**Protein content of mouse soleus muscle from muscle-specific Mipep knockout and control mice (1 to 470 of 4233)**

Soleus muscles were collected from mice lacking the mitochondrial intermediate peptidase Mipep in skeletal muscle and from control mice, and their whole-tissue proteomes were measured together. Mipep removes an octapeptide from certain nuclear-encoded precursor proteins after they are imported into mitochondria, a step needed for their maturation and stability. The soleus is a postural muscle rich in slow, oxidative fibres.

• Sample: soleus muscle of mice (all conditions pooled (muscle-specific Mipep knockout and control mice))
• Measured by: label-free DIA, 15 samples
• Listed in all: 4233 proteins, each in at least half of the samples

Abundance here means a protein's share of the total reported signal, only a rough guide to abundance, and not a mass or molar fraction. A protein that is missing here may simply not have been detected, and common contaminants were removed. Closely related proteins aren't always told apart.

| symbol | abundance (%) |
| --- | --- |
| Actg2/Acta1 | 4 |
| Myh6/Myh7 | 2.9 |
| Col1a1 | 2.5 |
| Col1a2 | 2.4 |
| Ckm | 2 |
| Mb | 1.9 |
| Myh7 | 1.8 |
| Myh1 | 1.7 |
| Myl2 | 1.7 |
| Myh4 | 1.5 |
| Tpm2 | 1.4 |
| Ckmt2 | 1.4 |
| Ca3 | 1.4 |
| Tnni1 | 1.3 |
| Mdh2 | 1.3 |
| Myl3 | 1.2 |
| Acta1 | 1.2 |
| Tnnt3 | 1.1 |
| Mdh1 | 1 |
| Actn2 | 1 |
| Slc25a4 | 0.98 |
| Tpm3 | 0.95 |
| Gapdh | 0.92 |
| Myh8 | 0.87 |
| Tpm1 | 0.83 |
| Atp5f1b | 0.81 |
| Aldoa | 0.79 |
| Atp2a1 | 0.78 |
| Ckmt1/Ckmt2 | 0.77 |
| Myl1 | 0.77 |
| H2bc7/H2bc14/H2bc3/… | 0.74 |
| H4c1 | 0.7 |
| H2ax | 0.67 |
| Tnnt1 | 0.67 |
| Atp5f1a | 0.63 |
| Cryab | 0.58 |
| Ldb3 | 0.57 |
| Idh2 | 0.55 |
| Fabp3 | 0.54 |
| Ak1 | 0.53 |
| Casq1 | 0.51 |
| Ldhb | 0.5 |
| Tnni2 | 0.5 |
| Des | 0.49 |
| Aco2 | 0.47 |
| Fhl1 | 0.43 |
| Eno3 | 0.43 |
| Mybpc2 | 0.42 |
| Fmod | 0.42 |
| Atp2a3/Atp2a1 | 0.41 |
| Cs | 0.39 |
| Mtco2 | 0.38 |
| H3-5/H3c1/H3c2/… | 0.36 |
| Got2 | 0.33 |
| Got1 | 0.32 |
| Pkm | 0.32 |
| Myot | 0.31 |
| Etfa | 0.3 |
| Tpi1 | 0.29 |
| Fabp4 | 0.28 |
| Pdlim5 | 0.28 |
| Cox6c | 0.28 |
| Pgam2 | 0.27 |
| Myh3 | 0.26 |
| Hspa8 | 0.26 |
| Ldha | 0.26 |
| Cox4i1 | 0.26 |
| Vdac1 | 0.26 |
| Hspb6 | 0.25 |
| Myoz2 | 0.25 |
| Slc25a3 | 0.24 |
| Tnnc1 | 0.24 |
| Cycs | 0.24 |
| Flnc | 0.23 |
| Ttn | 0.23 |
| Apobec2 | 0.21 |
| Hbb-b1 | 0.21 |
| Actb/Actg1 | 0.21 |
| Hadhb | 0.2 |
| Aldoc/Aldoa | 0.2 |
| Acadl | 0.19 |
| Ndufa4 | 0.19 |
| Etfb | 0.19 |
| Pdha1 | 0.19 |
| Eef1a2 | 0.18 |
| Pgk1 | 0.18 |
| Uqcr10 | 0.18 |
| Atp5me | 0.17 |
| Atp2a2 | 0.16 |
| Sdhb | 0.16 |
| Eci1 | 0.16 |
| Srl | 0.16 |
| Hspb1 | 0.16 |
| Pdhb | 0.16 |
| Pygm | 0.15 |
| Trim72 | 0.15 |
| Hadha | 0.15 |
| Uqcrb | 0.15 |
| Cyc1 | 0.15 |
| Sod1 | 0.14 |
| Myom1 | 0.14 |
| Ndrg2 | 0.14 |
| Acaa2 | 0.14 |
| Sod2 | 0.14 |
| Casq2 | 0.14 |
| Idh3a | 0.14 |
| Rps27a/Uba52 | 0.13 |
| Atp5pd | 0.13 |
| Pdlim1 | 0.13 |
| Vim | 0.13 |
| Dld | 0.13 |
| Myl4 | 0.13 |
| Dcn | 0.13 |
| Uqcrc1 | 0.13 |
| Apoa1 | 0.13 |
| Nipsnap2 | 0.13 |
| Tnnc2 | 0.13 |
| Myl6b | 0.13 |
| Vdac3 | 0.13 |
| Atp5f1d | 0.12 |
| Bgn | 0.12 |
| Mif | 0.12 |
| Cox7c | 0.12 |
| Dlat | 0.12 |
| Tubb4b/Tubb5/Tubb2a/… | 0.12 |
| Fth1 | 0.12 |
| Fh | 0.12 |
| Atp5mg | 0.12 |
| Atp5po | 0.12 |
| Obscn | 0.11 |
| Ywhag | 0.11 |
| Ywhae | 0.11 |
| Myoz1 | 0.11 |
| Gsto1 | 0.11 |
| Tf | 0.11 |
| Uqcrfs1 | 0.11 |
| Uqcrq | 0.11 |
| Atp1b1 | 0.11 |
| Dlst | 0.11 |
| Hadh | 0.11 |
| Ugp2 | 0.11 |
| Hsp90ab1 | 0.11 |
| Anxa6 | 0.1 |
| Prelp | 0.1 |
| Atp5f1c | 0.1 |
| Tuba4a | 0.1 |
| Cox7a1 | 0.1 |
| Sdha | 0.1 |
| Park7 | 0.1 |
| Acadm | 0.097 |
| Slc25a11 | 0.097 |
| Vdac2 | 0.097 |
| Hspe1 | 0.097 |
| Prdx6 | 0.097 |
| Bdh1 | 0.096 |
| Acat1 | 0.096 |
| Ankrd2 | 0.093 |
| Acsl1 | 0.092 |
| Pebp1 | 0.092 |
| Sucla2 | 0.09 |
| Prdx1 | 0.09 |
| Sfn | 0.09 |
| Idh3g | 0.088 |
| Gpi | 0.088 |
| Pgk2/Pgk1 | 0.087 |
| Atp5pb | 0.087 |
| Ogdh | 0.086 |
| Adss1 | 0.086 |
| Hspa9 | 0.085 |
| Mpz | 0.084 |
| Prdx4 | 0.083 |
| Uqcrc2 | 0.081 |
| Acadvl | 0.081 |
| Prdx3 | 0.081 |
| Nme2 | 0.08 |
| Plec | 0.08 |
| Cfl2 | 0.079 |
| Pfkm | 0.079 |
| Phb2 | 0.077 |
| Ndufs1 | 0.077 |
| Aldh2 | 0.077 |
| Ndufs4 | 0.076 |
| Prdx5 | 0.075 |
| Ppia | 0.075 |
| Coq8a | 0.074 |
| Klhl41 | 0.073 |
| Phb1 | 0.07 |
| Slc25a12 | 0.07 |
| Col6a1 | 0.069 |
| Eef2 | 0.069 |
| Ogn | 0.069 |
| Lgals1 | 0.069 |
| Gatd3 | 0.069 |
| Ndufv2 | 0.069 |
| Atp5f1e | 0.068 |
| Prdx2 | 0.067 |
| Hspb7 | 0.066 |
| Csrp3 | 0.066 |
| Gstm1 | 0.066 |
| Hspd1 | 0.066 |
| Pgm1 | 0.066 |
| H1-4 | 0.065 |
| Akr1b1 | 0.065 |
| Ndufa13 | 0.064 |
| Suclg1 | 0.063 |
| Tuba1a | 0.063 |
| Slc25a5 | 0.063 |
| S100a6 | 0.062 |
| Tufm | 0.061 |
| Atp5mf | 0.061 |
| Ndufb10 | 0.061 |
| Col12a1 | 0.06 |
| Col6a2 | 0.06 |
| Atp5mk | 0.059 |
| Tcap | 0.059 |
| Rtn2 | 0.057 |
| Gstp1 | 0.057 |
| Cpt1b | 0.057 |
| Decr1 | 0.055 |
| Myl6 | 0.055 |
| Immt | 0.055 |
| Cisd1 | 0.054 |
| Etfdh | 0.053 |
| Myom3 | 0.053 |
| Echs1 | 0.053 |
| Cilp2 | 0.052 |
| Glo1 | 0.052 |
| Ybx3 | 0.052 |
| Cox5b | 0.051 |
| Flna | 0.051 |
| Hspa5 | 0.051 |
| Lum | 0.05 |
| Diaph1 | 0.05 |
| Cox6b1 | 0.05 |
| Coq9 | 0.05 |
| Pfn1 | 0.05 |
| Ddt | 0.048 |
| H1-2 | 0.047 |
| Selenbp1 | 0.046 |
| Ndufa8 | 0.046 |
| Anxa2 | 0.046 |
| Ndufb5 | 0.046 |
| Ndufa2 | 0.046 |
| Ndufa10 | 0.045 |
| Chchd3 | 0.045 |
| Lmna | 0.045 |
| Ndufc2 | 0.045 |
| Fbn1 | 0.045 |
| Aldh6a1 | 0.044 |
| Ywhaz | 0.044 |
| Ndufs3 | 0.044 |
| Gyg1 | 0.044 |
| Pvalb | 0.044 |
| Bin1 | 0.044 |
| Vapb | 0.043 |
| Mpc2 | 0.043 |
| Txn | 0.043 |
| Eif5a | 0.042 |
| Ndufv1 | 0.041 |
| Mpc1 | 0.041 |
| Cox5a | 0.041 |
| Exoc4 | 0.041 |
| Lmcd1 | 0.041 |
| Aspn | 0.04 |
| Cd36 | 0.04 |
| Acot13 | 0.04 |
| Naca | 0.04 |
| Nup85 | 0.04 |
| Crat | 0.039 |
| Oxct1 | 0.039 |
| Hspg2 | 0.039 |
| Cmya5 | 0.039 |
| Mbp | 0.038 |
| Ca2 | 0.038 |
| Eef1d | 0.038 |
| Apoo | 0.037 |
| Ppfia3 | 0.037 |
| Eno1 | 0.037 |
| Smyd1 | 0.037 |
| Slc25a20 | 0.037 |
| Actn3 | 0.037 |
| Ezr/Msn/Rdx | 0.036 |
| Synpo2 | 0.036 |
| Ndufb4 | 0.036 |
| Cpt2 | 0.036 |
| Ndufa6 | 0.035 |
| Ryr1 | 0.035 |
| Wdr1 | 0.034 |
| Mcpt4 | 0.034 |
| Ivd | 0.034 |
| Crip1 | 0.034 |
| Serpina3k | 0.034 |
| Anxa5 | 0.034 |
| Hspa1l/Hspa1b/Hspa1a | 0.034 |
| Ube2n | 0.034 |
| H1-0 | 0.034 |
| Jsrp1 | 0.033 |
| Samm50 | 0.033 |
| Col11a2 | 0.033 |
| Ttr | 0.033 |
| Hpx | 0.033 |
| Cavin1 | 0.032 |
| Ndufs2 | 0.032 |
| Pdlim3 | 0.032 |
| Tppp3 | 0.032 |
| Ndufb3 | 0.031 |
| Ndufb9 | 0.031 |
| Gpd1 | 0.031 |
| Adipoq | 0.031 |
| Thbs4 | 0.03 |
| Nxn | 0.03 |
| Ndufb6 | 0.03 |
| Gys1 | 0.03 |
| Hint1 | 0.03 |
| Acyp2 | 0.03 |
| Ehd2 | 0.03 |
| Ndufb11 | 0.03 |
| Trdn | 0.03 |
| Plcl1 | 0.029 |
| Tmem38a | 0.029 |
| Arhgdia | 0.029 |
| Ndufs8 | 0.029 |
| Macrod1 | 0.029 |
| Capza2 | 0.029 |
| Acot1/Acot2 | 0.029 |
| Kera | 0.029 |
| Actn1 | 0.029 |
| Tmod4 | 0.028 |
| Fkbp1a | 0.028 |
| Atp1a1 | 0.028 |
| Ndufs5 | 0.028 |
| Ndufb7 | 0.028 |
| Atp1a3/Atp1a2/Atp1a1 | 0.028 |
| Vcp | 0.028 |
| Ndufa7 | 0.027 |
| Ndufb8 | 0.027 |
| Uba1 | 0.027 |
| Acsl6 | 0.027 |
| Lap3 | 0.027 |
| Atp1a2 | 0.027 |
| Sdhc | 0.027 |
| Aqp1 | 0.026 |
| Ube2v1/Ube2v2 | 0.026 |
| Rpsa | 0.025 |
| Dnajc7 | 0.025 |
| Lamc1 | 0.025 |
| Dpt | 0.025 |
| Postn | 0.025 |
| Bsg | 0.025 |
| Ppp2r1a | 0.025 |
| Hhatl | 0.024 |
| Ndufa5 | 0.024 |
| Lypla1 | 0.024 |
| Ctsd | 0.024 |
| Sh3bgr | 0.024 |
| Capzb | 0.024 |
| Hnrnpa2b1 | 0.024 |
| Serpina1d | 0.024 |
| Fkbp3 | 0.024 |
| Ndufa12 | 0.023 |
| Rps29 | 0.023 |
| Atp4a/Atp1a3/Atp1a2/… | 0.023 |
| Hspb2 | 0.023 |
| Psma7 | 0.023 |
| Ran | 0.023 |
| Mtch2 | 0.023 |
| Hk2 | 0.023 |
| Pzp | 0.023 |
| Rps19 | 0.023 |
| Prx | 0.023 |
| Ndufs7 | 0.023 |
| Lama2 | 0.023 |
| Hspa1b/Hspa1a | 0.022 |
| Hibadh | 0.022 |
| Hnrnpd | 0.022 |
| Rps13 | 0.022 |
| Fhl3 | 0.022 |
| Rpl6 | 0.022 |
| Rpl27a | 0.022 |
| St13 | 0.022 |
| Ndufb2 | 0.022 |
| Eef1g | 0.022 |
| Pdlim7 | 0.021 |
| Pdhx | 0.021 |
| Nid1 | 0.021 |
| Serpina1b | 0.021 |
| Cox7a2 | 0.021 |
| Cav1 | 0.021 |
| Rps25 | 0.021 |
| Calr | 0.02 |
| Tubb2a/Tubb2b | 0.02 |
| Aldh4a1 | 0.02 |
| Hibch | 0.02 |
| Lrpprc | 0.02 |
| Rps4x | 0.02 |
| Adprhl1 | 0.02 |
| Nutf2 | 0.02 |
| Slmap | 0.02 |
| Cfl1 | 0.02 |
| P4hb | 0.02 |
| Acads | 0.019 |
| Lamb2 | 0.019 |
| Hsd17b10 | 0.019 |
| Rplp2 | 0.019 |
| Serpina1a/Serpina1c | 0.019 |
| Csrp1 | 0.019 |
| Stip1 | 0.019 |
| Eef1a1 | 0.019 |
| Gnb4/Gnb1/Gnb2 | 0.019 |
| Xirp2 | 0.019 |
| Gbe1 | 0.019 |
| Cpox | 0.019 |
| Tpt1 | 0.019 |
| Hebp1 | 0.019 |
| Vcl | 0.019 |
| Rpl12 | 0.019 |
| Synpo | 0.019 |
| Synpo2l | 0.019 |
| Micos13 | 0.019 |
| Slc27a1 | 0.019 |
| Oat | 0.018 |
| Rps9 | 0.018 |
| Gdi2 | 0.018 |
| Gpx3 | 0.018 |
| Rps8 | 0.018 |
| Rap1a/Rap1b | 0.018 |
| Ablim1 | 0.018 |
| Cox6a2 | 0.018 |
| Gsn | 0.018 |
| Tubb5 | 0.018 |
| Glud1 | 0.018 |
| Rps26 | 0.018 |
| Micos10 | 0.018 |
| Kgd4 | 0.018 |
| Prkaca/Prkacb | 0.018 |
| Phpt1 | 0.018 |
| Ube2m | 0.018 |
| Rps3 | 0.018 |
| Eif4a2/Eif4a1 | 0.018 |
| Acp1 | 0.017 |
| Hmgb1 | 0.017 |
| Ncl | 0.017 |
| Rpl26 | 0.017 |
| Serpinb6 | 0.017 |
| Ndufa9 | 0.017 |
| Rab11b | 0.017 |
| Adsl | 0.017 |
| C1qbp | 0.017 |
| Ndufb1 | 0.017 |
| Rps18 | 0.017 |
| Col15a1 | 0.017 |
| Rps6 | 0.017 |
| Myh9 | 0.017 |
| Mtx2 | 0.017 |
| Trap1 | 0.017 |
| Aifm1 | 0.017 |
| Usp5 | 0.016 |
| Xirp1 | 0.016 |
| Qdpr | 0.016 |
| Eef1b | 0.016 |
| Pdk2 | 0.016 |
| Klhl40 | 0.016 |
| Myoz3 | 0.016 |
| Pcca | 0.016 |
| Cavin2 | 0.016 |
| Ces1c | 0.016 |
| Rtn4ip1 | 0.016 |
| Esd | 0.016 |
| Kng1 | 0.016 |
| Ech1 | 0.016 |

Sarcomeric proteins dominate the top of the list, and slow-fibre isoforms such as Myh7, Tnni1, Tnnt1, Myl2 and Myl3 appear alongside fast isoforms (Myh1, Myh4, Tnnt3, Tnni2), reflecting the mixed fibre composition of soleus. Myoglobin, mitochondrial creatine kinase and several citric acid cycle and ATP synthase subunits rank high, consistent with an oxidative muscle. Type I collagen is prominent from the tendon and connective tissue.